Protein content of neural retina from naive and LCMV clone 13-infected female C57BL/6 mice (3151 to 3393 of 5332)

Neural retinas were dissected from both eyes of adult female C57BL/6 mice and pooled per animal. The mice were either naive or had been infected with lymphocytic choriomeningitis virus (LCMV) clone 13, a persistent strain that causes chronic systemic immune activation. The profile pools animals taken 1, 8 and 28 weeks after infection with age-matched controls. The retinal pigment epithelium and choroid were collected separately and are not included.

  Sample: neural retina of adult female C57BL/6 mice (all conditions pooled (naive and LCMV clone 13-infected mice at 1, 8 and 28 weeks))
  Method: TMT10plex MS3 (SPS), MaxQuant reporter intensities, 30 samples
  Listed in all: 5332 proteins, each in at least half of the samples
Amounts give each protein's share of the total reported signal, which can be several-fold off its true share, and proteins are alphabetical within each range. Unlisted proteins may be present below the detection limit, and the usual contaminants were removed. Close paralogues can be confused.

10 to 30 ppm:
  Alanine--tRNA ligase, mitochondrial (Aars2)
  ATP-binding cassette sub-family A member 13 (Abca13)
  Multidrug resistance-associated protein 1 (Abcc1)
  Broad substrate specificity ATP-binding cassette transporter ABCG2 (Abcg2)
  Abl interactor 2 (Abi2)
  Acyl-CoA dehydrogenase family member 10 (Acad10)
  Acyl-CoA-binding domain-containing protein 5 (Acbd5)
  Adenylate cyclase type 2 (Adcy2)
  Adhesion G protein-coupled receptor L2 (Adgrl2)
  Adiponectin receptor protein 1 (Adipor1)
  Arf-GAP with GTPase, ANK repeat and PH domain-containing protein 3 (Agap3)
  1-acyl-sn-glycerol-3-phosphate acyltransferase epsilon (Agpat5)
  Aldo-keto reductase family 1 member B7 (Akr1b7)
  AKT-interacting protein (Aktip)
  Aldehyde dehydrogenase, cytosolic 1 (Aldh1a7)
  Annexin A3 (Anxa3)
  AP-1 complex subunit sigma-2 (Ap1s2)
  Brefeldin A-inhibited guanine nucleotide-exchange protein 3 (Arfgef3)
  ADP-ribosylation factor-like protein 13B (Arl13b)
  Arpin (Arpin)
  Autophagy protein 5 (Atg5)
  Probable phospholipid-transporting ATPase IIA (Atp9a)
  Attractin-like protein 1 (Atrnl1)
  Barrier-to-autointegration factor (Banf1)
  BCAS3 microtubule associated cell migration factor (Bcas3)
  B-cell CLL/lymphoma 7 protein family member A (Bcl7a)
  Polycomb complex protein BMI-1 (Bmi1/Pcgf2)
  C2 domain-containing protein 5 (C2cd5)
  Cyclin-T1 (Ccnt1)
  Pre-mRNA-processing factor 17 (Cdc40)
  Protein CDV3 (Cdv3)
  Chromodomain-helicase-DNA-binding protein 2 (Chd2)
  Protein CLEC16A (Clec16a)
  Methylosome subunit pICln (Clns1a)
  Consortin (Cnst)
  Ciliary neurotrophic factor receptor subunit alpha (Cntfr)
  COP9 signalosome complex subunit 7b (Cops7b)
  Ubiquinone biosynthesis protein COQ9, mitochondrial (Coq9)
  Cleavage stimulation factor subunit 1 (Cstf1)
  RNA polymerase II subunit A C-terminal domain phosphatase (Ctdp1)
  CBP80/20-dependent translation initiation factor (Ctif)
  Protein CUSTOS (Custos)
  Small ribosomal subunit protein mS29 (Dap3)
  DDB1- and CUL4-associated factor 8 (Dcaf8)
  DCN1-like protein 1 (Dcun1d1)
  Phospholipase DDHD1 (Ddhd1)
  ATP-dependent RNA helicase DDX24 (Ddx24)
  ATP-dependent RNA helicase DDX50 (Ddx50)
  D-glutamate cyclase, mitochondrial (Dglucy)
  Disks large homolog 3 (Dlg3)
  Dematin (Dmtn)
  Selenocysteine-specific elongation factor (Eefsec)
  Peroxisomal bifunctional enzyme (Ehhadh)
  Engulfment and cell motility protein 2 (Elmo2)
  Endonuclease G, mitochondrial (Endog)
  Epidermal growth factor receptor substrate 15 (Eps15)
  Endoplasmic reticulum-Golgi intermediate compartment protein 2 (Ergic2)
  Endoplasmic reticulum lectin 1 (Erlec1)
  Ethanolamine-phosphate phospho-lyase (Etnppl)
  Exocyst complex component 8 (Exoc8)
  Exosome complex component RRP46 (Exosc5)
  Exosome complex component MTR3 (Exosc6)
  Exosome complex component RRP43 (Exosc8)
  Protein FAM234A (Fam234a)
  Fibrinogen beta chain (Fgb)
  Protein furry homolog (Fry)
  GRB2-associated-binding protein 1 (Gab1)
  Lysosomal acid glucosylceramidase (Gba1)
  Guanylate-binding protein 3 (Gbp3)
  Glycine receptor subunit beta (Glrb)
  Glucocorticoid modulatory element-binding protein 2 (Gmeb2)
  GMP reductase 2 (Gmpr2)
  Golgi phosphoprotein 3 (Golph3)
  Metabotropic glycine receptor (Gpr158)
  Glutathione peroxidase 3 (Gpx3)
  Protein Aster-B (Gramd1b)
  Histidine--tRNA ligase, mitochondrial (Hars2)
  Holocytochrome c-type synthase (Hccs)
  Histone deacetylase 5 (Hdac5)
  HEAT repeat-containing protein 5B (Heatr5b)
  Heme-binding protein 1 (Hebp1)
  Porphobilinogen deaminase (Hmbs)
  Protein-S-isoprenylcysteine O-methyltransferase (Icmt)
  Immunoglobulin heavy constant gamma 2B (Ighg2b)
  Immunoglobulin superfamily member 21 (Igsf21)
  2-hydroxyacyl-CoA lyase 2 (Ilvbl)
  Insulin receptor (Insr)
  Integrator complex subunit 1 (Ints1)
  Integrator complex subunit 3 (Ints3)
  Importin-9 (Ipo9)
  Probable E3 ubiquitin-protein ligase IRF2BPL (Irf2bpl)
  Katanin p80 WD40 repeat-containing subunit B1 (Katnb1)
  A-type voltage-gated potassium channel KCND3 (Kcnd3)
  Kv channel-interacting protein 4 (Kcnip4)
  Ketohexokinase (Khk)
  Kinase suppressor of Ras 1 (Ksr1)
  Lysosome-associated membrane glycoprotein 5 (Lamp5)
  Leucine-rich repeat, immunoglobulin-like domain and transmembrane domain-containing protein 1 (Lrit1)
  Lymphocyte antigen 6H (Ly6h)
  Melanoma-associated antigen D1 (Maged1)
  Microtubule-associated protein 9 (Map9)
  MAP/microtubule affinity-regulating kinase 3 (Mark3)
  Methyl-CpG-binding domain protein 3 (Mbd3)
  Membrane-bound acylglycerophosphatidylinositol O-acyltransferase MBOAT7 (Mboat7)
  Methionine aminopeptidase 1 (Metap1)
  Methyltransferase-like 26 (Mettl26)
  Migration and invasion enhancer 1 (Mien1)
  Ubiquitin carboxyl-terminal hydrolase MINDY-1 (Mindy1)
  Ubiquitin carboxyl-terminal hydrolase MINDY-2 (Mindy2)
  Myeloid leukemia factor 2 (Mlf2)
  Malonyl-CoA decarboxylase, mitochondrial (Mlycd)
  ATPase MORC2A (Morc2a)
  Mannose-P-dolichol utilization defect 1 protein (Mpdu1)
  MAGUK p55 subfamily member 3 (Mpp3)
  Large ribosomal subunit protein bL27m (Mrpl27)
  Small ribosomal subunit protein uS15m (Mrps15)
  Small ribosomal subunit protein mS31 (Mrps31)
  Small ribosomal subunit protein uS7m (Mrps7)
  Small ribosomal subunit protein uS9m (Mrps9)
  Mitochondrial fission process protein 1 (Mtfp1)
  NADH-ubiquinone oxidoreductase chain 1 (Mtnd1)
  Major vault protein (Mvp)
  Myosin light chain 1/3, skeletal muscle isoform (Myl1)
  Nuclear receptor coactivator 1 (Ncoa1)
  Nicastrin (Ncstn)
  NADH dehydrogenase [ubiquinone] 1 alpha subcomplex subunit 3 (Ndufa3)
  Arginine-hydroxylase NDUFAF5, mitochondrial (Ndufaf5)
  N-terminal EF-hand calcium-binding protein 2 (Necab2)
  E3 ubiquitin-protein ligase NEDD4-like (Nedd4l)
  Neudesin (Nenf)
  Cysteine desulfurase (Nfs1)
  Tumor necrosis factor receptor superfamily member 16 (Ngfr)
  Protein NipSnap homolog 3B (Nipsnap3b)
  Sterol-4-alpha-carboxylate 3-dehydrogenase, decarboxylating (Nsdhl)
  Netrin-G1 (Ntng1)
  Iron-sulfur cluster transfer protein NUBPL (Nubpl)
  Bis(5'-nucleosyl)-tetraphosphatase [asymmetrical] (Nudt2)
  Nucleoporin NUP188 (Nup188)
  Nucleoporin p58/p45 (Nup58)
  Nuclear pore glycoprotein p62 (Nup62)
  Nuclear pore complex protein Nup85 (Nup85)
  Nuclear valosin-containing protein-like (Nvl)
  Noelin (Olfm1)
  Prolyl 4-hydroxylase subunit alpha-1 (P4ha1)
  Phosphofurin acidic cluster sorting protein 2 (Pacs2)
  PCI domain-containing protein 2 (Pcid2)
  [Pyruvate dehydrogenase (acetyl-transferring)] kinase isozyme 1, mitochondrial (Pdk1)
  Peroxisomal biogenesis factor 19 (Pex19)
  Phosphoglycerate mutase 2 (Pgam2)
  PHD finger protein 14 (Phf14)
  Membrane-associated phosphatidylinositol transfer protein 2 (Pitpnm2)
  1-phosphatidylinositol 4,5-bisphosphate phosphodiesterase delta-3 (Plcd3)
  1-phosphatidylinositol 4,5-bisphosphate phosphodiesterase eta-1 (Plch1)
  Plexin-A1 (Plxna1/Plxna3)
  Serine/threonine-protein phosphatase with EF-hands 2 (Ppef2)
  Serine/threonine-protein phosphatase 4 catalytic subunit (Ppp4c)
  Serine/threonine-protein phosphatase 6 regulatory subunit 2 (Ppp6r2)
  PR domain zinc finger protein 8 (Prdm8)
  Pre-mRNA-splicing factor 38A (Prpf38a)
  Protein PRRC1 (Prrc1)
  6-pyruvoyl tetrahydrobiopterin synthase (Pts)
  Transcriptional regulator QRICH1 (Qrich1)
  Ras-related protein Rab-9A (Rab9a)
  RalA-binding protein 1 (Ralbp1)
  Retinal homeobox protein Rx (Rax)
  RNA-binding protein 42 (Rbm42)
  RNA-binding protein 5 (Rbm5)
  E3 ubiquitin-protein ligase RBX1 (Rbx1)
  REST corepressor 1 (Rcor1)
  RNA exonuclease 4 (Rexo4)
  Rho-related GTP-binding protein RhoG (Rhog)
  Antiviral innate immune response receptor RIG-I (Rigi)
  Required for meiotic nuclear division protein 1 homolog (Rmnd1)
  RING finger protein 11 (Rnf11)
  Protein XRP2 (Rp2)
  Replication protein A 32 kDa subunit (Rpa2)
  Regulation of nuclear pre-mRNA domain-containing protein 2 (Rprd2)
  Pseudouridylate synthase RPUSD2 (Rpusd2)
  Ras-related GTP-binding protein A (Rraga/Rragb)
  Protein S100-A13 (S100a13)
  Myotubularin-related protein 13 (Sbf2)
  SR-related and CTD-associated factor 4 (Scaf4)
  Secretogranin-2 (Scg2)
  Sodium channel regulatory subunit beta-2 (Scn2b)
  Protein scribble homolog (Scrib)
  Stromal cell-derived factor 2 (Sdf2)
  Signal peptidase complex catalytic subunit SEC11C (Sec11c)
  Protein transport protein Sec23B (Sec23b)
  Nucleoporin SEH1 (Seh1l)
  Selenoprotein F (Selenof)
  Swi5-dependent recombination DNA repair protein 1 homolog (Sfr1)
  SH3 and multiple ankyrin repeat domains protein 2 (Shank2)
  Sodium-dependent phosphate transporter 2 (Slc20a2)
  Solute carrier family 23 member 2 (Slc23a2)
  Band 3 anion transport protein (Slc4a1)
  Anion exchange protein 3 (Slc4a3)
  Sodium-dependent neutral amino acid transporter SLC6A17 (Slc6a17)
  Sodium/hydrogen exchanger 7 (Slc9a7)
  SPARC (Sparc)
  Spondin-1 (Spon1)
  Spermidine synthase (Srm)
  Double-stranded RNA-binding protein Staufen homolog 1 (Stau1)
  Stromal interaction molecule 1 (Stim1)
  Striatin-4 (Strn4)
  SURP and G-patch domain-containing protein 1 (Sugp1)
  Synapsin-3 (Syn3)
  Transmembrane and coiled-coil domains protein 1 (Tmcc1)
  Transmembrane protein 205 (Tmem205)
  Transmembrane protein 43 (Tmem43)
  Trinucleotide repeat-containing gene 6B protein (Tnrc6b)
  Mitochondrial import receptor subunit TOM40B (Tomm40l)
  EKC/KEOPS complex subunit Tp53rkb (Tp53rkb)
  Trophoblast glycoprotein (Tpbg)
  TNF receptor-associated factor 3 (Traf3)
  TRAF-type zinc finger domain-containing protein 1 (Trafd1)
  Trafficking protein particle complex subunit 1 (Trappc1)
  Trafficking protein particle complex subunit 2-like protein (Trappc2l)
  E3 ubiquitin/ISG15 ligase TRIM25 (Trim25)
  E3 ubiquitin-protein ligase TRIM32 (Trim32)
  Transient receptor potential cation channel subfamily M member 1 (Trpm1)
  Pseudouridylate synthase TRUB1 (Trub1)
  Thioredoxin-like protein 4A (Txnl4a)
  Ubiquitin-conjugating enzyme E2 E2 (Ube2e2/Ube2e3)
  Ubiquitin-conjugating enzyme E2 J1 (Ube2j1)
  Ubiquitin-like protein 5 (Ubl5)
  Upstream-binding protein 1 (Ubp1)
  Ubiquilin-4 (Ubqln4)
  BRCA1-A complex subunit RAP80 (Uimc1)
  Cytochrome b-c1 complex subunit 6, mitochondrial (Uqcrh)
  Ventral anterior homeobox 2 (Vax2/Vax1)
  Vacuolar protein sorting-associated protein 16 homolog (Vps16)
  Vacuolar protein-sorting-associated protein 25 (Vps25)
  Vacuolar protein sorting-associated protein 33A (Vps33a)
  Vacuolar protein sorting-associated protein 37A (Vps37a)
  WD repeat-containing protein 11 (Wdr11)
  WD repeat-containing protein 26 (Wdr26)
  tRNA (34-2'-O)-methyltransferase regulator WDR6 (Wdr6)
  Methylosome protein WDR77 (Wdr77)
  WD repeat domain phosphoinositide-interacting protein 1 (Wipi1)
  5'-3' exoribonuclease 1 (Xrn1)
  YTH domain-containing protein 1 (Ythdc1)
  Zinc finger MYM-type protein 2 (Zmym2)
  Zinc finger and SCAN domain-containing protein 21 (Zscan21/Znf354c/Zfp62)